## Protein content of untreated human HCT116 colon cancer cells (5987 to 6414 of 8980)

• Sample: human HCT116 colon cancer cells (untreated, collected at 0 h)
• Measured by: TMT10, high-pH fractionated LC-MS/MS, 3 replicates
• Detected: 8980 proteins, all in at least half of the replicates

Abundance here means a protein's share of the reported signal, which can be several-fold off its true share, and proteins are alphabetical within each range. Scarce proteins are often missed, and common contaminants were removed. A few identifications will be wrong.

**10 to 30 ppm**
gene_name	protein_id
ABHD17B	Q5VST6
ABLIM3	O94929
AGGF1	Q8N302
AGPAT1	Q99943
AJUBA	Q96IF1
ALKBH1	Q13686
ALKBH4	Q9NXW9
ALS2	Q96Q42
AMPD3	Q01432
ANGEL2	Q5VTE6
AP2S1	P53680
ARHGAP23	Q9P227
ARID4A	P29374
ARL6	Q9H0F7
ATG12	O94817
ATG2B	Q96BY7
ATP9A	O75110
BDH2	Q9BUT1
BLOC1S3	Q6QNY0
BORCS8	Q96FH0
BRAF	P15056
BRD3	Q15059
BRWD1	Q9NSI6
CAPN5	O15484
CASD1	Q96PB1
CASTOR2	A6NHX0
CBR3	O75828
CDC25B	P30305
CDK14	O94921
CDK17	Q00537
CEBPB	P17676
CENPU	Q71F23
CHDH	Q8NE62
CHLSN	Q9BRJ6
CHMP6	Q96FZ7
CHPF2	Q9P2E5
CHTF8	P0CG13
CMC4	P56277
CNNM4	Q6P4Q7
COA1	Q9GZY4
COL18A1	P39060
COL1A1	P02452
COL6A2	P12110
COX7A2L	O14548
CPA4	Q9UI42
DAB2IP	Q5VWQ8
DAGLB	Q8NCG7
DENND4A	Q7Z401
DENND6A	Q8IWF6
DIPK1A	Q5T7M9
E2F3	O00716
EIF2AK3	Q9NZJ5
ELOVL1	Q9BW60
EMC3	Q9P0I2
EXD2	Q9NVH0
FAM83B	Q5T0W9
FANCB	Q8NB91
FASTKD3	Q14CZ7
FBXL12	Q9NXK8
FBXL19	Q6PCT2
FBXL20	Q96IG2
FBXO5	Q9UKT4
FKBPL	Q9UIM3
FMC1	Q96HJ9
FUT11	Q495W5
GALNT6	Q8NCL4
GATAD1	Q8WUU5
GLRX5	Q86SX6
GMIP	Q9P107
GRK6	P43250
GSK3A	P49840
GTF3A	Q92664
GTPBP3	Q969Y2
HPS5	Q9UPZ3
HTRA2	O43464
ICA1	Q05084
ICAM5	Q9UMF0
ICMT	O60725
IFT22	Q9H7X7
IL6ST	P40189
IMPA2	O14732
INO80C	Q6PI98
JADE2	Q9NQC1
JAG1	P78504
JTB	O76095
KIRREL1	Q96J84
KLHL20	Q9Y2M5
KLHL26	Q53HC5
KLHL7	Q8IXQ5
KLHL8	Q9P2G9
KRIT1	O00522
LAMTOR2	Q9Y2Q5
LOXL2	Q9Y4K0
LPGAT1	Q92604
LSM1	O15116
MAP3K6	O95382
MAPK1IP1L	Q8NDC0
MARCHF6	O60337
Mgu	P10746
MIF4GD	A9UHW6
MSI1	O43347
NANP	Q8TBE9
NAT14	Q8WUY8
NBDY	A0A0U1RRE5
NCOA4	Q13772
NCOA6	Q14686
NDEL1	Q9GZM8
NDST1	P52848
NDUFA5	Q16718
NEK1	Q96PY6
NEK4	P51957
NEK6	Q9HC98
NFKBIB	Q15653
NFKBIE	O00221
NFYB	P25208
NGLY1	Q96IV0
NRP1	O14786
OMA1	Q96E52
OSBPL2	Q9H1P3
OSGEPL1	Q9H4B0
OTUB2	Q96DC9
PATZ1	Q9HBE1
PAXIP1	Q6ZW49
PCBP4	P57723
PCDH1	Q08174
PDE6D	O43924
PDK2	Q15119
PHLPP1	O60346
PHYH	O14832
PKD2	Q13563
PLAU	P00749
PLEKHM2	Q8IWE5
PLXNB3	Q9ULL4
PMS1	P54277
PRAME	P78395
PTP4A1	Q93096
RAB20	Q9NX57
RAB38	P57729
RBMS2	Q15434
RIGI	O95786
RMI2	Q96E14
RNF10	Q8N5U6
RNF149	Q8NC42
RNF169	Q8NCN4
RNF216	Q9NWF9
RNF34	Q969K3
RPL36A	P83881
RSAD1	Q9HA92
S100A9	P06702
SEPHS2	Q99611
SEPTIN5	Q99719
SEZ6L2	Q6UXD5
SGSM3	Q96HU1
SLC17A5	Q9NRA2
SLC5A6	Q9Y289
SNAPC3	Q92966
SNRNP48	Q6IEG0
SNX29	Q8TEQ0
SPCS1	Q9Y6A9
STEAP3	Q658P3
STX17	P56962
STX2	P32856
SYNPO	Q8N3V7
SYVN1	Q86TM6
TBCEL	Q5QJ74
TDP1	Q9NUW8
TIMP1	P01033
TMED3	Q9Y3Q3
TMEM135	Q86UB9
TMEM192	Q8IY95
TMEM259	Q4ZIN3
TMEM97	Q5BJF2
TNS2	Q63HR2
TPRKB	Q9Y3C4
TRADD	Q15628
TRIM41	Q8WV44
TRPS1	Q9UHF7
TTC13	Q8NBP0
TTC21B	Q7Z4L5
TTC33	Q6PID6
UQCC6	Q69YU5
USP54	Q70EL1
WDR37	Q9Y2I8
XXYLT1	Q8NBI6
YBEY	P58557
ZBTB14	O43829
ZBTB8OS	Q8IWT0
ZFYVE21	Q9BQ24
ZMYND11	Q15326
ZNF407	Q9C0G0
ZNF557	Q8N988
ZNF574	Q6ZN55
ZNF581	Q9P0T4
ZNRF2	Q8NHG8

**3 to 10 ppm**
gene_name	accession
AADAT	Q8N5Z0
ABAT	P80404
ABCD1	P33897
ACVR1	Q04771
ADAM19	Q9H013
ADAT1	Q9BUB4
ADGRG1	Q9Y653
ADGRG6	Q86SQ4
AGTRAP	Q6RW13
AMOTL2	Q9Y2J4
ANKRD10	Q9NXR5
ANTXR1	Q9H6X2
ARHGAP27	Q6ZUM4
ASNSD1	U3KQP1
ATG13	O75143
ATN1	P54259
ATP11A	P98196
ATP7A	Q04656
BAD	Q92934
BAG4	O95429
BCKDHB	P21953
BLOC1S4	Q9NUP1
BNIP2	Q12982
BORCS7	Q96B45
BRCA2	P51587
BRD9	Q9H8M2
C12orf57	Q99622
C15orf40	Q8WUR7
CAMLG	P49069
CAMSAP3	Q9P1Y5
CBR4	Q8N4T8
CCNDBP1	O95273
CDKN3	Q16667
CDR2	Q01850
CENPI	Q92674
CEP128	Q6ZU80
CHD6	Q8TD26
CIAO2B	Q9Y3D0
CIC	I3L2J0
CKAP2L	Q8IYA6
CMC2	Q9NRP2
COL1A2	P08123
CRELD1	Q96HD1
CRIM1	Q9NZV1
CRY1	Q16526
CTHRC1	Q96CG8
CUL9	Q8IWT3
CYTH1	Q15438
DCAF16	Q9NXF7
DCAKD	Q8WVC6
DDHD2	O94830
DERPC	P0CG12
DHDDS	Q86SQ9
DIPK2A	Q8NDZ4
DLG3	Q92796
DNAJB2	P25686
DNMT3B	Q9UBC3
DUSP11	O75319
EEF1AKMT4/EEF1AKMT4-ECE2	P0DPD7
EHD3	Q9NZN3
ELOVL5	Q9NYP7
EPHA3	P29320
EPM2AIP1	Q7L775
ERVK3-1	Q96A10
F10	P00742
FADD	Q13158
FASTKD1	Q53R41
FBXO45	P0C2W1
FBXW9	Q5XUX1
FHIP1B	Q8N612
FLT1	P17948
FMN1	Q68DA7
FOXJ3	Q9UPW0
GALT	P07902
GEN1	Q17RS7
GLB1L2	Q8IW92
GLIPR2	Q9H4G4
GLRX	P35754
GNG7	O60262
GRB10	Q13322
GRHL2	Q6ISB3
GSE1	Q14687
GXYLT1	Q4G148
HAX1	O00165
HCFC2	Q9Y5Z7
HDAC7	Q8WUI4
HDDC3	Q8N4P3
HEXIM2	Q96MH2
HINT3	Q9NQE9
HS6ST2	Q96MM7
IGLL5/IGLC1	B9A064
ISCA1	Q9BUE6
ISCA2	Q86U28
KANSL2	Q9H9L4
KAT5	Q92993
KIF13A	Q9H1H9
KIF5C	O60282
KLHDC3	Q9BQ90
KLHL12	Q53G59
LDB1	Q86U70
LDLRAP1	Q5SW96
LENG1	Q96BZ8
LMTK2	Q8IWU2
LPIN1	Q14693
LTO1	Q8WV07
MBNL2	Q5VZF2
MBTPS1	Q14703
MCM8	Q9UJA3
MCUB	Q9NWR8
MED10	Q9BTT4
MED11	Q9P086
MED19	A0JLT2
METAP1D	Q6UB28
METTL8	Q9H825
MKNK1	Q9BUB5
MKRN1	Q9UHC7
MRPL33	O75394
MRPL55	Q7Z7F7
MSANTD2	Q6P1R3
MSRB3	Q8IXL7
MST1R	Q04912
MTHFR	P42898
NAT1	P18440
NDUFA1	O15239
NET1	Q7Z628
NFIB	O00712
NOL12	Q9UGY1
NR1D2	Q14995
NUBPL	Q8TB37
OGFOD3	Q6PK18
OIP5	O43482
OSTC	Q9NRP0
OTUD5	Q96G74
P3H4	Q92791
PACSIN1	Q9BY11
PDK1	Q15118
PDSS1	Q5T2R2
PHF1	O43189
PICK1	Q9NRD5
PJA2	O43164
PKP4	Q99569
PLD2	O14939
PLEKHG4	Q58EX7
POLR1H	Q9P1U0
POLR2D	O15514
PPFIA3	O75145
PPP2CB	P62714
PRDM10	Q9NQV6
PRKRIP1	Q9H875
PRR11	Q96HE9
PRUNE1	Q86TP1
PSMB9	P28065
PSMC3IP	Q9P2W1
PTEN	P60484
PTOV1	Q86YD1
PTS	Q03393
QNG1	Q5T6V5
R3HCC1L	Q7Z5L2
R3HDM4	Q96D70
RAB24	Q969Q5
RAB33B	Q9H082
RBPMS	Q93062
RCCD1	A6NED2
RELB	Q01201
RILPL1	Q5EBL4
RREB1	Q92766
RTEL1	Q9NZ71
SAV1	Q9H4B6
SCLT1	Q96NL6
SEC61G	P60059
SENP5	Q96HI0
SEPTIN6	Q14141
SH3BP5L	Q7L8J4
SH3D19	Q5HYK7
SLC16A7	O60669
SLC37A4	O43826
SLC52A2	Q9HAB3
SMCR8	Q8TEV9
SMYD4	Q8IYR2
SNAPC1	Q16533
SNX33	Q8WV41
SOCS6	O14544
SORBS2	O94875
SRPX	P78539
SSBP4/SSBP2	Q9BWG4
SUFU	Q9UMX1
SYTL5	Q8TDW5
TADA1	Q96BN2
TAF1A	Q15573
TAF9B	Q9HBM6
TARBP1	Q13395
TCF4	P15884
TCIRG1	Q13488
TCTN3	Q6NUS6
TGIF1	Q15583
THAP4	Q8WY91
TMEM115	Q12893
TMEM120B	A0PK00
TMEM161A	Q9NX61
TMEM41B	Q5BJD5
TMEM68	Q96MH6
TMUB1	Q9BVT8
TNFAIP8	O95379
TOM1	O60784
TPRN	Q4KMQ1
TREX1	Q9NSU2
TRIM23	P36406
TRIM36	Q9NQ86
TRNAU1AP	Q9NX07
TUBGCP6	Q96RT7
TWSG1	Q9GZX9
UBE2J1	Q9Y385
UBOX5	O94941
UBTD2	Q8WUN7
UGCG	Q16739
USF1	P22415
USP53	Q70EK8
USP6NL	Q92738
UVSSA	Q2YD98
VAMP5	O95183
VMA12	Q8N511
WARS2	Q9UGM6
WASHC2C	Q9Y4E1
WDR45	Q9Y484
WDR59	Q6PJI9
WDTC1	Q8N5D0
WEE1	P30291
WNK4	Q96J92
WWC1	Q8IX03
ZBTB38	Q8NAP3
ZFX/ZFY	P17010
ZKSCAN8	Q15776
ZNF827	Q17R98
ZSWIM8	A7E2V4